# Equus caballus H2AZ2, Histone H2A

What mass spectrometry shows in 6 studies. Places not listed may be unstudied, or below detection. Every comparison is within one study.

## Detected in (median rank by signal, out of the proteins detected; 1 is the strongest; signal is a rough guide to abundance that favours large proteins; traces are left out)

- endometrium: rank 71 of 2000 (1 study)
- articular cartilage: rank 170 of 3000 (1 study)
- superficial digital flexor tendon: rank 270 of 4600 (1 study)
- common digital extensor tendon: rank 320 of 3800 (1 study)
- deep digital flexor tendon: rank 370 of 3900 (1 study)
- dental pulp: rank 480 of 880 (1 study)
- left atrium: rank 1200 of 3100 (1 study)
- right atrium: rank 1500 of 3000 (1 study)
- myofibroblasts: rank 1800 of 3200 (1 study)
- left ventricle: rank 1800 of 2700 (1 study)